# Os02g0131100 – Os02g0131100 protein, Oryza sativa

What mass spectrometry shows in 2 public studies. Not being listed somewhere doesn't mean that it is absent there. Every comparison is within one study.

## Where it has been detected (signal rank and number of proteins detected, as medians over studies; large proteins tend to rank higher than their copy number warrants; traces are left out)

* seedling — #2300 of 4200 (1 study)
* shoot (Oryza sativa with Rhizoctonia solani) — #2800 of 4300 (1 study)

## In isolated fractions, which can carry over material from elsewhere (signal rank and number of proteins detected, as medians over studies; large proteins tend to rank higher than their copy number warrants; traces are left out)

* shoot, extracellular vesicles — #910 of 3900 (1 study)